**Lipid changes in mouse bone marrow-derived macrophages after 48 h of TLR4 stimulation**

Wild-type mouse bone marrow-derived macrophages were stimulated for 48 h with a TLR4 ligand or kept untreated, then analysed by shotgun lipidomics. TLR4, the receptor for bacterial lipopolysaccharide, signals through both MyD88 and TRIF.

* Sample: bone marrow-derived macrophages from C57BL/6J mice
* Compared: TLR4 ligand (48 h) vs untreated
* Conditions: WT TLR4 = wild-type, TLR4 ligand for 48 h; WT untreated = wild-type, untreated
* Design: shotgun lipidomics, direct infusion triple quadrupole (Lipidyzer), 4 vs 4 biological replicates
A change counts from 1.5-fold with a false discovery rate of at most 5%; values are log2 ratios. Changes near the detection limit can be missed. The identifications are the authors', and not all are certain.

Of 556 compounds compared, 438 were higher and 1 lower in “WT TLR4” than in “WT untreated”.

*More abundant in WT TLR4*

| Compound | Log2 ratio | Replicates agreeing |
| --- | --- | --- |
| TG 16:0_31:0 | +6.4 | 4/4 |
| TG 14:0_32:0 | +6.1 | 4/4 |
| TG 14:0_33:1 | +6.0 | 4/4 |
| TG 16:0_30:0 | +6.0 | 4/4 |
| TG 14:0_32:1 | +5.8 | 4/4 |
| TG 15:0_32:0 | +5.7 | 4/4 |
| TG 16:0_31:1 | +5.7 | 4/4 |
| TG 18:1_31:0 | +5.6 | 4/4 |
| TG 18:0_31:0 | +5.6 | 4/4 |
| TG 16:0_33:0 | +5.6 | 4/4 |
| TG 16:0_33:1 | +5.5 | 4/4 |
| TG 14:0_34:1 | +5.5 | 4/4 |
| TG 14:0_34:0 | +5.4 | 4/4 |
| TG 14:0_35:1 | +5.4 | 4/4 |
| TG 20:1_30:0 | +5.4 | 4/4 |
| TG 15:0_34:0 | +5.3 | 4/4 |
| TG 18:1_30:0 | +5.3 | 4/4 |
| TG 18:0_30:0 | +5.3 | 4/4 |
| TG 15:0_34:1 | +5.2 | 4/4 |
| TG 16:0_40:1 | +5.1 | 4/4 |
| TG 17:0_32:0 | +5.1 | 4/4 |
| TG 16:0_32:1 | +5.1 | 4/4 |
| TG 22:6_32:0 | +5.1 | 4/4 |
| TG 20:4_32:0 | +5.1 | 4/4 |
| TG 16:0_30:1 | +5.0 | 4/4 |
| TG 16:1_30:0 | +5.0 | 4/4 |
| TG 16:0_32:0 | +5.0 | 4/4 |
| TG 22:6_33:1 | +5.0 | 4/4 |
| TG 16:0_36:7 | +5.0 | 4/4 |
| TG 16:0_40:8 | +4.9 | 4/4 |
| TG 18:0_33:0 | +4.9 | 4/4 |
| TG 16:0_35:0 | +4.9 | 4/4 |
| TG 16:0_33:2 | +4.9 | 4/4 |
| TG 18:1_33:0 | +4.9 | 4/4 |
| TG 14:0_36:1 | +4.9 | 4/4 |
| TG 16:0_36:4 | +4.8 | 4/4 |
| TG 20:0_32:0 | +4.8 | 4/4 |
| TG 14:0_34:2 | +4.8 | 4/4 |
| TG 16:0_35:1 | +4.8 | 4/4 |
| TG 18:1_31:1 | +4.8 | 4/4 |
| TG 16:0_38:6 | +4.7 | 4/4 |
| TG 18:1_40:1 | +4.7 | 4/4 |
| TG 18:0_33:1 | +4.7 | 4/4 |
| TG 16:1_31:0 | +4.7 | 4/4 |
| TG 22:5_32:0 | +4.7 | 4/4 |
| TG 14:0_36:0 | +4.7 | 4/4 |
| TG 17:0_34:0 | +4.6 | 4/4 |
| CE 14:0 | +4.6 | 4/4 |
| TG 18:1_30:1 | +4.6 | 4/4 |
| TG 14:0_36:2 | +4.6 | 4/4 |
| TG 16:0_38:0 | +4.6 | 4/4 |
| TG 16:0_37:0 | +4.6 | 4/4 |
| TG 15:0_36:1 | +4.6 | 4/4 |
| TG 20:4_34:0 | +4.6 | 4/4 |
| TG 16:0_34:1 | +4.6 | 4/4 |
| TG 16:0_38:5 | +4.6 | 4/4 |
| TG 20:1_32:0 | +4.6 | 4/4 |
| TG 16:0_40:2 | +4.5 | 4/4 |
| TG 17:0_32:1 | +4.5 | 4/4 |
| TG 20:0_32:1 | +4.5 | 4/4 |
| TG 22:6_34:0 | +4.5 | 4/4 |
| TG 18:0_30:1 | +4.5 | 4/4 |
| TG 16:1_33:0 | +4.5 | 4/4 |
| TG 18:1_32:0 | +4.5 | 4/4 |
| TG 17:0_34:1 | +4.5 | 4/4 |
| TG 16:0_37:1 | +4.5 | 4/4 |
| TG 16:1_32:0 | +4.5 | 4/4 |
| TG 14:0_38:2 | +4.5 | 4/4 |
| TG 16:0_32:2 | +4.4 | 4/4 |
| TG 16:0_40:7 | +4.4 | 4/4 |
| TG 18:0_32:1 | +4.4 | 4/4 |
| TG 18:1_35:0 | +4.4 | 4/4 |
| TG 18:0_32:0 | +4.3 | 4/4 |
| TG 16:0_34:0 | +4.3 | 4/4 |
| TG 20:4_34:1 | +4.3 | 4/4 |
| TG 18:0_36:4 | +4.3 | 4/4 |
| TG 18:2_32:0 | +4.3 | 4/4 |
| TG 18:0_38:6 | +4.3 | 4/4 |
| TG 20:1_32:1 | +4.3 | 4/4 |
| TG 16:0_34:2 | +4.3 | 4/4 |
| TG 20:0_34:1 | +4.2 | 4/4 |
| TG 16:0_36:3 | +4.2 | 4/4 |
| TG 18:1_33:1 | +4.2 | 4/4 |
| TG 16:0_38:4 | +4.2 | 4/4 |
| TG 18:1_32:1 | +4.2 | 4/4 |
| TG 16:0_38:1 | +4.2 | 4/4 |
| TG 22:6_34:1 | +4.2 | 4/4 |
| TG 16:0_40:6 | +4.2 | 4/4 |
| TG 22:5_34:0 | +4.2 | 4/4 |
| TG 16:0_40:5 | +4.2 | 4/4 |
| TG 16:1_32:1 | +4.1 | 4/4 |
| TG 16:0_36:2 | +4.1 | 4/4 |
| TG 16:0_36:1 | +4.1 | 4/4 |
| TG 18:0_35:1 | +4.1 | 4/4 |
| TG 17:0_36:1 | +4.1 | 4/4 |
| TG 18:1_38:6 | +4.1 | 4/4 |
| TG 20:3_32:0 | +4.0 | 4/4 |
| TG 16:1_33:1 | +4.0 | 4/4 |
| TG 18:0_38:5 | +4.0 | 4/4 |
| TG 16:0_40:4 | +4.0 | 4/4 |
| TG 16:0_37:2 | +4.0 | 4/4 |
| TG 17:0_36:2 | +4.0 | 4/4 |
| TG 22:4_34:0 | +4.0 | 4/4 |
| TG 16:0_36:0 | +4.0 | 4/4 |
| TG 18:1_38:0 | +4.0 | 4/4 |
| CE 20:1 | +4.0 | 4/4 |
| TG 16:0_34:3 | +4.0 | 4/4 |
| TG 17:0_30:0 | +4.0 | 4/4 |
| TG 16:0_38:2 | +4.0 | 4/4 |
| TG 18:1_37:0 | +3.9 | 4/4 |
| TG 15:0_36:2 | +3.9 | 4/4 |
| TG 22:6_36:1 | +3.9 | 4/4 |
| TG 20:1_34:0 | +3.9 | 4/4 |
| TG 17:0_34:2 | +3.9 | 4/4 |
| TG 18:1_36:4 | +3.9 | 4/4 |
| TG 18:0_34:1 | +3.9 | 4/4 |
| TG 16:1_34:1 | +3.9 | 4/4 |
| TG 18:1_34:1 | +3.9 | 4/4 |
| TG 20:4_36:1 | +3.9 | 4/4 |
| TG 16:1_34:0 | +3.8 | 4/4 |
| TG 20:1_34:1 | +3.8 | 4/4 |
| TG 18:0_40:7 | +3.8 | 4/4 |
| TG 22:5_34:1 | +3.8 | 4/4 |
| TG 18:0_34:2 | +3.8 | 4/4 |
| TG 18:1_34:0 | +3.8 | 4/4 |
| TG 18:1_38:7 | +3.8 | 4/4 |
| TG 18:2_34:0 | +3.8 | 4/4 |
| TG 18:1_37:1 | +3.8 | 4/4 |
| TG 20:2_32:0 | +3.8 | 4/4 |
| TG 16:1_36:7 | +3.8 | 4/4 |
| TG 18:0_40:6 | +3.7 | 4/4 |
| TG 20:4_36:0 | +3.7 | 4/4 |
| TG 18:0_34:0 | +3.7 | 4/4 |
| TG 22:5_36:1 | +3.7 | 4/4 |
| TG 18:1_38:5 | +3.7 | 4/4 |
| TG 15:0_34:2 | +3.7 | 4/4 |
| TG 16:0_35:2 | +3.7 | 4/4 |
| TG 18:1_40:2 | +3.7 | 4/4 |
| TG 18:0_36:3 | +3.7 | 4/4 |
| TG 18:0_32:2 | +3.7 | 4/4 |
| TG 18:1_35:1 | +3.7 | 4/4 |
| TG 16:0_38:3 | +3.6 | 4/4 |
| TG 20:5_36:2 | +3.6 | 4/4 |
| TG 16:1_35:1 | +3.6 | 4/4 |
| CE 22:1 | +3.6 | 4/4 |
| TG 18:1_40:5 | +3.6 | 4/4 |
| TG 20:0_36:2 | +3.6 | 4/4 |
| TG 18:2_36:0 | +3.6 | 4/4 |
| TG 18:1_40:7 | +3.6 | 4/4 |
| TG 18:0_36:0 | +3.6 | 4/4 |
| TG 22:4_34:1 | +3.6 | 4/4 |
| TG 16:0_37:3 | +3.5 | 4/4 |
| TG 20:1_34:2 | +3.5 | 4/4 |
| TG 18:1_32:2 | +3.5 | 4/4 |
| TG 18:1_36:0 | +3.5 | 4/4 |
| TG 16:0_40:3 | +3.5 | 4/4 |
| TG 18:1_36:1 | +3.5 | 4/4 |
| TG 18:2_34:1 | +3.5 | 4/4 |
| CE 18:1 | +3.5 | 4/4 |
| TG 18:0_36:1 | +3.5 | 4/4 |
| TG 18:0_36:2 | +3.5 | 4/4 |
| TG 20:1_36:1 | +3.5 | 4/4 |
| TG 20:4_36:2 | +3.5 | 4/4 |
| CE 18:0 | +3.5 | 4/4 |
| TG 20:3_34:0 | +3.5 | 4/4 |
| TG 18:0_38:4 | +3.5 | 4/4 |
| TG 18:1_38:4 | +3.5 | 4/4 |
| TG 18:1_34:2 | +3.4 | 4/4 |
| TG 16:1_36:1 | +3.4 | 4/4 |
| TG 18:1_40:4 | +3.4 | 4/4 |
| TG 18:1_36:3 | +3.4 | 4/4 |
| TG 22:6_36:2 | +3.4 | 4/4 |
| CE 17:0 | +3.4 | 4/4 |
| TG 18:0_38:2 | +3.4 | 4/4 |
| CE 15:0 | +3.4 | 4/4 |
| TG 16:1_34:2 | +3.4 | 4/4 |
| TG 18:1_36:2 | +3.3 | 4/4 |
| TG 20:3_34:1 | +3.3 | 4/4 |
| TG 16:1_36:0 | +3.3 | 4/4 |
| TG 18:1_40:6 | +3.3 | 4/4 |
| TG 18:2_36:1 | +3.3 | 4/4 |
| TG 20:2_34:0 | +3.3 | 4/4 |
| TG 18:2_35:1 | +3.3 | 4/4 |
| TG 20:2_32:1 | +3.3 | 4/4 |
| TG 16:1_36:2 | +3.3 | 4/4 |
| TG 22:4_36:2 | +3.3 | 4/4 |
| TG 16:1_38:4 | +3.2 | 4/4 |
| TG 20:4_38:2 | +3.2 | 4/4 |
| TG 18:1_37:2 | +3.2 | 4/4 |
| TG 20:2_34:1 | +3.2 | 4/4 |
| DG 20:0_20:0 | +3.1 | 4/4 |
| TG 20:1_36:2 | +3.1 | 4/4 |
| TG 16:1_35:2 | +3.1 | 4/4 |
| TG 18:1_38:2 | +3.1 | 4/4 |
| TG 16:1_38:2 | +3.0 | 4/4 |
| TG 16:1_36:3 | +3.0 | 4/4 |
| TG 18:0_38:3 | +3.0 | 4/4 |
| TG 18:1_34:3 | +3.0 | 4/4 |
| CE 16:0 | +3.0 | 4/4 |
| TG 18:1_38:3 | +3.0 | 4/4 |
| CE 20:0 | +3.0 | 4/4 |
| TG 20:1_36:3 | +2.9 | 4/4 |
| TG 18:2_36:2 | +2.9 | 4/4 |
| TG 22:5_36:2 | +2.9 | 4/4 |
| TG 18:1_37:4 | +2.8 | 4/4 |
| TG 20:2_36:1 | +2.8 | 4/4 |
| DG 14:0_16:0 | +2.8 | 4/4 |
| TG 20:3_36:1 | +2.8 | 4/4 |
| TG 18:1_37:3 | +2.8 | 4/4 |
| TG 20:3_36:2 | +2.7 | 4/4 |
| TG 18:2_34:2 | +2.7 | 4/4 |
| TG 16:1_38:3 | +2.7 | 4/4 |
| CE 24:1 | +2.7 | 4/4 |
| CE 20:2 | +2.7 | 4/4 |
| TG 20:2_34:2 | +2.6 | 4/4 |
| TG 20:2_36:2 | +2.6 | 4/4 |
| PC 14:0/14:0 | +2.5 | 4/4 |
| TG 15:0_40:7 | +2.4 | 4/4 |
| CE 16:1 | +2.4 | 4/4 |
| DG 16:0_16:0 | +2.2 | 4/4 |
| CE 24:0 | +2.1 | 3/3 |
| PE 16:0/18:2 | +2.0 | 4/4 |
| TG 20:4_38:5 | +1.9 | 4/4 |
| PC 16:0/14:1 | +1.9 | 4/4 |
| PE 17:0/18:2 | +1.9 | 4/4 |
| PC 14:0/20:1 | +1.9 | 4/4 |
| PC 14:0/18:1 | +1.8 | 4/4 |
| PE 16:0/18:3 | +1.8 | 4/4 |
| PC 17:0/18:1 | +1.8 | 4/4 |
| PE 17:0/20:4 | +1.8 | 4/4 |
| TG 14:1_36:1 | +1.8 | 4/4 |
| PE 16:0/20:4 | +1.8 | 4/4 |
| PE 14:0/20:4 | +1.8 | 4/4 |
| PC 18:0/20:1 | +1.8 | 4/4 |
| PC 18:0/18:1 | +1.8 | 4/4 |
| PC 18:0/16:1 | +1.8 | 4/4 |
| PC 20:0/18:1 | +1.7 | 4/4 |
| PE 17:0/22:5 | +1.7 | 4/4 |
| TG 20:4_38:4 | +1.7 | 4/4 |
| PE 17:0/16:1 | +1.7 | 4/4 |
| PE 16:0/22:6 | +1.7 | 4/4 |
| PE 16:0/22:5 | +1.7 | 3/3 |
| CE 22:2 | +1.7 | 4/4 |
| PE 16:0/16:1 | +1.7 | 4/4 |
| PC 16:0/18:1 | +1.7 | 4/4 |
| PE 14:0/18:1 | +1.7 | 4/4 |
| DG 15:0_18:1 | +1.7 | 4/4 |
| PE 16:0/17:0 | +1.7 | 4/4 |
| PC 16:0/20:1 | +1.7 | 4/4 |
| TG 20:4_38:3 | +1.6 | 4/4 |
| PC 17:0/16:1 | +1.6 | 4/4 |
| DG 14:0_18:1 | +1.6 | 4/4 |
| PE 16:0/20:3 | +1.6 | 4/4 |
| Cer 18:1;O2/26:1 | +1.6 | 4/4 |
| PC 18:0/18:0 | +1.6 | 4/4 |
| PC 16:0/12:0 | +1.6 | 4/4 |
| DG 16:0_18:0 | +1.6 | 4/4 |
| PE 17:0/22:4 | +1.6 | 4/4 |
| PE 17:0/22:6 | +1.6 | 4/4 |
| PE 16:0/22:4 | +1.6 | 4/4 |
| PE O-18:0/18:2 | +1.6 | 4/4 |
| PE 18:0/18:2 | +1.6 | 4/4 |
| PC 20:0/16:1 | +1.6 | 4/4 |
| PE 18:0/22:5 | +1.5 | 3/3 |
| CE 22:5 | +1.5 | 4/4 |
| LPE 17:0 | +1.5 | 4/4 |
| PC 16:0/22:6 | +1.5 | 4/4 |
| Cer 18:0;O2/22:0 | +1.5 | 4/4 |
| Cer 18:0;O2/24:0 | +1.5 | 4/4 |
| PE O-16:0/16:0 | +1.5 | 4/4 |
| DG 16:1_18:0 | +1.5 | 4/4 |
| PE 17:0/20:3 | +1.4 | 4/4 |
| PC 15:0/16:1 | +1.4 | 4/4 |
| LPE 16:0 | +1.4 | 4/4 |
| DG 14:0_16:1 | +1.4 | 4/4 |
| FA 14:0 | +1.4 | 4/4 |
| PE 18:0/14:1 | +1.4 | 4/4 |
| Cer 18:1;O2/24:0 | +1.4 | 4/4 |
| PE 18:0/15:0 | +1.4 | 4/4 |
| PE 18:0/16:1 | +1.4 | 4/4 |
| DG 18:0_22:6 | +1.4 | 4/4 |
| PC 18:1/20:1 | +1.4 | 4/4 |
| PC 14:0/18:2 | +1.4 | 4/4 |
| CE 18:2 | +1.4 | 4/4 |
| DG 16:0_18:1 | +1.4 | 4/4 |
| PE 18:0/22:4 | +1.4 | 4/4 |
| PE 18:0/22:6 | +1.4 | 4/4 |
| DG 16:0_20:4 | +1.3 | 4/4 |
| LPC 14:0 | +1.3 | 4/4 |
| PC 16:0/14:0 | +1.3 | 4/4 |
| DG 16:0_16:1 | +1.3 | 4/4 |
| PC 18:0/12:0 | +1.3 | 4/4 |
| DG 16:0_22:5 | +1.3 | 4/4 |
| PE 18:0/17:0 | +1.3 | 4/4 |
| PC 14:0/22:5 | +1.3 | 4/4 |
| DG 18:0_18:1 | +1.3 | 4/4 |
| CE 22:6 | +1.3 | 4/4 |
| PE O-18:0/16:1 | +1.3 | 4/4 |
| Cer 18:0;O2/16:0 | +1.3 | 4/4 |
| PC 16:0/18:2 | +1.3 | 4/4 |
| DG 18:1_22:4 | +1.3 | 4/4 |
| PC 16:0/16:1 | +1.3 | 4/4 |
| PC 15:0/18:1 | +1.3 | 4/4 |
| PC 18:0/14:0 | +1.3 | 4/4 |
| PE 17:0/18:1 | +1.3 | 4/4 |
| PE 16:0/18:1 | +1.3 | 4/4 |
| PC 17:0/18:2 | +1.3 | 4/4 |
| PE 18:0/18:3 | +1.2 | 4/4 |
| PC 14:0/16:1 | +1.2 | 4/4 |
| TG 20:4_36:4 | +1.2 | 4/4 |
| PC 18:1/14:1 | +1.2 | 4/4 |
| PE O-18:0/22:6 | +1.2 | 4/4 |
| PC 18:0/18:2 | +1.2 | 4/4 |
| PC 18:0/22:6 | +1.2 | 4/4 |
| DG 16:1_20:4 | +1.2 | 2/2 |
| DG 16:0_22:6 | +1.2 | 4/4 |
| PC 16:0/18:0 | +1.2 | 4/4 |
| PC 16:0/22:4 | +1.2 | 4/4 |
| PE P-14:0/18:1 | +1.2 | 4/4 |
| PC 16:0/22:5 | +1.2 | 4/4 |
| PE 18:0/14:0 | +1.2 | 4/4 |
| DG 16:0_18:2 | +1.2 | 4/4 |
| PC 16:0/20:2 | +1.2 | 4/4 |
| PC 14:0/20:3 | +1.1 | 4/4 |
| PE 18:2/16:1 | +1.1 | 4/4 |
| PC 18:0/20:2 | +1.1 | 4/4 |
| CE 18:3 | +1.1 | 3/3 |
| HexCer with a 26:0 acyl chain | +1.1 | 4/4 |
| PE O-18:0/18:1 | +1.1 | 4/4 |
| FA 15:0 | +1.1 | 4/4 |
| PE P-18:0/18:2 | +1.1 | 4/4 |
| Cer 18:1;O2/24:1 | +1.1 | 4/4 |
| LPE 18:0 | +1.1 | 4/4 |
| PC 18:0/22:4 | +1.1 | 4/4 |
| TG 12:0_24:0 | +1.1 | 3/3 |
| PE 18:1/18:2 | +1.1 | 4/4 |
| CE 20:5 | +1.1 | 4/4 |
| DG 18:1_20:1 | +1.1 | 4/4 |
| PE 18:0/20:4 | +1.1 | 4/4 |
| DG 18:1_22:6 | +1.1 | 4/4 |
| PE 18:0/16:0 | +1.1 | 4/4 |
| Cer 18:0;O2/24:1 | +1.0 | 4/4 |
| LPC 17:0 | +1.0 | 4/4 |
| PE O-16:0/18:0 | +1.0 | 4/4 |
| PE 15:0/18:1 | +1.0 | 4/4 |
| FA 16:0 | +1.0 | 4/4 |
| TG 18:2_35:2 | +1.0 | 4/4 |
| PE O-18:0/18:0 | +1.0 | 4/4 |
| Cer 18:1;O2/16:0 | +1.0 | 4/4 |
| PE 18:1/14:1 | +1.0 | 4/4 |
| PE P-16:0/18:2 | +1.0 | 4/4 |
| PE 18:1/16:1 | +1.0 | 4/4 |
| FA 17:0 | +1.0 | 4/4 |
| Cer 18:1;O2/22:0 | +1.0 | 4/4 |
| LPC 15:0 | +1.0 | 4/4 |
| PE 16:0/16:0 | +1.0 | 4/4 |
| PE 18:0/18:1 | +0.9 | 4/4 |
| FA 20:0 | +0.9 | 4/4 |
| PE P-18:0/22:6 | +0.9 | 4/4 |
| PC 14:0/20:4 | +0.9 | 4/4 |
| PE O-16:0/16:1 | +0.9 | 4/4 |
| PE O-16:0/18:2 | +0.9 | 4/4 |
| PC 17:0/20:4 | +0.9 | 4/4 |
| PC 16:0/20:5 | +0.9 | 4/4 |
| PC 12:0/18:1 | +0.9 | 4/4 |
| PC 16:0/20:3 | +0.9 | 4/4 |
| PE 18:1/22:5 | +0.9 | 3/3 |
| FA 22:1 | +0.9 | 4/4 |
| PE P-18:0/18:0 | +0.9 | 4/4 |
| PC 18:0/22:5 | +0.9 | 4/4 |
| DG 18:1_22:5 | +0.9 | 4/4 |
| PE O-18:0/20:4 | +0.9 | 4/4 |
| Hex2Cer 16:0 | +0.9 | 4/4 |
| HexCer with a 24:0 acyl chain | +0.9 | 4/4 |
| PE 16:0/20:2 | +0.9 | 4/4 |
| DG 16:1_18:1 | +0.9 | 4/4 |
| HexCer with a 26:1 acyl chain | +0.9 | 4/4 |
| FA 20:1 | +0.9 | 4/4 |
| PE P-18:1/18:2 | +0.9 | 4/4 |
| PE 18:0/20:3 | +0.9 | 4/4 |
| PE 18:1/18:3 | +0.9 | 4/4 |
| FA 14:1 | +0.8 | 4/4 |
| PE 18:1/22:6 | +0.8 | 4/4 |
| PE O-16:0/22:6 | +0.8 | 4/4 |
| PE O-18:0/20:3 | +0.8 | 4/4 |
| PE P-16:1/18:1 | +0.8 | 4/4 |
| FA 12:0 | +0.8 | 4/4 |
| HexCer 18:1;O2/16:0 | +0.8 | 4/4 |
| CE 22:4 | +0.8 | 4/4 |
| PE 18:1/22:4 | +0.8 | 4/4 |
| PE O-16:0/18:1 | +0.8 | 4/4 |
| PE 16:0/22:2 | +0.8 | 4/4 |
| PC 16:0/18:3 | +0.8 | 4/4 |
| DG 18:1_18:1 | +0.8 | 4/4 |
| PC 18:1/18:1 | +0.8 | 4/4 |
| FA 18:4 | +0.8 | 4/4 |
| PE 18:2/18:2 | +0.8 | 4/4 |
| CE 20:3 | +0.8 | 4/4 |
| PE 18:0/18:0 | +0.8 | 4/4 |
| Cer 18:1;O2/20:0 | +0.8 | 4/4 |
| Cer 18:1;O2/14:0 | +0.8 | 4/4 |
| PE P-16:0/22:6 | +0.8 | 4/4 |
| PC 16:0/20:4 | +0.8 | 4/4 |
| LPC 16:0 | +0.8 | 4/4 |
| PC 18:1/16:1 | +0.8 | 4/4 |
| HexCer with a 24:1 acyl chain | +0.8 | 4/4 |
| PE 16:0/22:1 | +0.7 | 4/4 |
| LPC 18:0 | +0.7 | 4/4 |
| FA 18:0 | +0.7 | 4/4 |
| SM 18:1;O2/26:0 | +0.7 | 4/4 |
| PE 16:0/20:1 | +0.7 | 4/4 |
| PE P-18:0/18:1 | +0.7 | 4/4 |
| DG 18:0_18:2 | +0.7 | 4/4 |
| PE 18:1/20:4 | +0.7 | 4/4 |
| PC 18:1/22:6 | +0.7 | 4/4 |
| DG 16:0_20:3 | +0.7 | 4/4 |
| CE 20:4 | +0.7 | 4/4 |
| PC 18:0/20:5 | +0.7 | 4/4 |
| PE 18:2/20:1 | +0.7 | 4/4 |
| PE P-18:0/22:5 | +0.7 | 3/3 |
| PE 18:1/18:1 | +0.7 | 4/4 |
| PC 18:2/20:1 | +0.6 | 3/3 |
| PE P-16:0/18:0 | +0.6 | 4/4 |
| PE P-16:0/18:1 | +0.6 | 4/4 |
| FA 18:3 | +0.6 | 4/4 |
| PE 18:0/22:2 | +0.6 | 4/4 |
| PE O-16:0/20:1 | +0.6 | 4/4 |
| FA 24:0 | +0.6 | 4/4 |
| FA 20:4 | +0.6 | 4/4 |
| PE P-16:0/16:1 | +0.6 | 4/4 |
| FA 16:1 | +0.6 | 4/4 |
| PE O-18:0/16:0 | +0.6 | 4/4 |
| FA 18:1 | +0.6 | 4/4 |
| PE O-18:0/22:5 | +0.6 | 3/3 |
| PE P-18:0/20:3 | +0.6 | 4/4 |
| PE P-16:0/18:3 | +0.6 | 4/4 |
| LPE 20:1 | +0.6 | 4/4 |
| PE P-16:0/22:5 | +0.6 | 3/3 |

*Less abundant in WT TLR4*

| Compound | Log2 ratio | Replicates agreeing |
| --- | --- | --- |
| PE P-18:1/16:0 | -1.1 | 4/4 |

The steepest increases are in triacylglycerols, especially species carrying saturated or odd-numbered acyl chains, pointing to storage of neutral lipid in droplets. Only a single phospholipid, a 16:0-containing PE plasmalogen, drops.